Mus musculus Nus1 (Dehydrodolichyl diphosphate synthase complex subunit Nus1) [Q99LJ8]

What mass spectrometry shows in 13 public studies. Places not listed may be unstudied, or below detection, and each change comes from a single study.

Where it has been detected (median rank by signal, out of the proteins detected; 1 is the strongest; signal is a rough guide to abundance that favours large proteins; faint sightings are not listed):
- ML-1 cells [no. 3800 of 7000 (1 study)]
- Th17 cells [no. 3900 of 6000 (1 study)]
- Th2 cells [no. 4800 of 7200 (1 study)]

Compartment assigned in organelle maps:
- endoplasmic reticulum [kidney]
- endoplasmic reticulum and golgi apparatus [E14TG2a cells]

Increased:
- wild-type C. rodentium-attached cells (6 dpi) vs uninfected [EpCAM+ colonic epithelial cells sorted from distal colon of C57BL/6 mice]: 2.9× (n=3)
- CRM12 C. rodentium-attached cells (6 dpi) vs uninfected [EpCAM+ colonic epithelial cells sorted from distal colon of C57BL/6 mice]: 2.7× (n=3)
- CYLD-deficient vs wild-type, day 4 of reprogramming [mouse embryonic fibroblasts and early iPSC colonies during reprogramming with Yamanaka factors]: 1.9× (n=3)
- LPS (24 h) vs untreated, in Kdm5b knockout cells [immortalized adult-derived mouse microglial (IMG) cells]: 1.5× (n=3)
- LPS (24 h) vs untreated, in MARCKS knockout cells [immortalized mouse macrophages with CRISPR MARCKS knockout]: quantified only in KO LPS 24 h (n=3)
- LPS vs untreated, in ROSA control knockout cells [RAW264.7-Dox-Cas9 mouse macrophage cells with Cas9 induced by doxycycline]: 2× (n=3)

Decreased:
- day 3 vs day 0 of reprogramming, CYLD-deficient [mouse embryonic fibroblasts and early iPSC colonies during reprogramming with Yamanaka factors]: 1.6× (n=3)
- 200 nM halofuginone (5 h) vs untreated, in eIF2α S/S cells [mouse embryonic fibroblasts with wild-type eIF2α (S/S)]: 1.6× (n=2)
- Ndufs4 knockout vs non-targeting control [allograft tumors of mouse melanoma cells grown in C57BL/6 mice]: 1.7× (n=4)

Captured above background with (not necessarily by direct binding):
- APEX2-CDK3 proximity labeling vs control AAV [biotin-phenol proximity-labeled streptavidin pull-downs from AAV-infected primary mouse cortical neurons]: quantified only in APEX2-CDK3 (n=3)